== cAMP-dependent protein kinase catalytic subunit alpha (PRKACA) in Sus scrofa ==

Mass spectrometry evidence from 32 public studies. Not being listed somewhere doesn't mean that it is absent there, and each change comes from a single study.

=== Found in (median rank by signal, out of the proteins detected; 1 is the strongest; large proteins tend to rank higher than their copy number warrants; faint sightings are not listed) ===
- sperm	rank 99 of 1700 (1 study)
- sperm	rank 100 of 1500 (2 studies, 54 to 140)
- left ventricle	rank 300 of 5000 (1 study)
- right ventricle	rank 310 of 5000 (1 study)
- left atrium	rank 350 of 5200 (1 study)
- right atrium	rank 390 of 5200 (1 study)
- longissimus dorsi muscle	rank 400 of 5100 (1 study)
- pituitary gland	rank 560 of 6400 (1 study)
- heart left ventricle	rank 550 of 3500 (1 study)
- heart	rank 400 of 1400 (1 study)
- jejunum	rank 720 of 3500 (1 study)
- retina	rank 330 of 630 (2 studies, 250 to 400)
- skeletal muscle	rank 780 of 3000 (1 study)
- proximal colon	rank 860 of 3500 (1 study)
- lung	rank 1000 of 4200 (2 studies, 450 to 1600)
- anterior pituitary cells	rank 1300 of 6400 (1 study)
- artery	rank 750 of 2100 (1 study)
- kidney	rank 980 of 3300 (1 study)
- ileum	rank 1000 of 3300 (1 study)
- pancreas	rank 1500 of 6500 (2 studies, 1300 to 1600)
- peripheral blood mononuclear cells	rank 970 of 2800 (1 study)
- heart	rank 910 of 2400 (1 study)
- small intestine submucosa	rank 680 of 1300 (1 study)
- granulosa cells	rank 1300 of 4300 (1 study)
- vocal fold	rank 760 of 1600 (1 study)
- jejunum (Sus scrofa domesticus with Porcine epidemic diarrhea virus)	rank 700 of 1300 (1 study)
- stomach fundus	rank 990 of 2400 (1 study)
- airway leukocytes	rank 1000 of 2400 (1 study)
- caudate nucleus	rank 1500 of 5100 (1 study)
- jejunum	rank 790 of 1300 (1 study)
- stomach pylorus	rank 1300 of 3000 (1 study)
- breast	rank 1100 of 2200 (1 study)
- cerebral cortex	rank 1600 of 4600 (1 study)
- distal colon	rank 1400 of 3200 (1 study)
- endometrium	rank 1700 of 5100 (1 study)
- lung	rank 1700 of 4600 (1 study)
- fermented sausage (Sus scrofa with Lactococcus lactis)	rank 1100 of 1900 (1 study)
- duodenum	rank 1500 of 3500 (1 study)
- cecum	rank 1600 of 3500 (1 study)
- lung lower lobe	rank 1600 of 3200 (1 study)
- lung upper lobe	rank 1600 of 2900 (1 study)
- pancreatic ductal organoids	rank 3100 of 8300 (1 study)
- liver	rank 2800 of 5600 (1 study)

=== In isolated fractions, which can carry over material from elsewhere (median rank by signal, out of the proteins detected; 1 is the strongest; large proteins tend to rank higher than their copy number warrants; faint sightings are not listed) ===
- gastric parietal cells, tubulovesicles	rank 370 of 2400 (1 study)
- gastric parietal cells, stimulation-associated vesicles	rank 380 of 2400 (1 study)